# zgc:55558 small monomeric GTPase in Danio rerio

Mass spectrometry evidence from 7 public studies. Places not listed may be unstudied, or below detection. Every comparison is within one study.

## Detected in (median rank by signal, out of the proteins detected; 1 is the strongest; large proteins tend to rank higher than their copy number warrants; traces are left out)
- embryo — rank 1200 of 5700 (2 studies, 1000 to 1300)
- PAC2 cells — rank 2200 of 6400 (1 study)
- larva — rank 2600 of 6000 (1 study)
- sperm — rank 3000 of 4700 (1 study)
- liver — rank 3200 of 5200 (1 study)
- larval trunk — rank 4200 of 6800 (1 study)

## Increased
- zebrafish PAC2 embryonic cell line cultured cells | day 28 (late stationary phase) vs day 4 (early exponential phase) | 1.6x (n=3)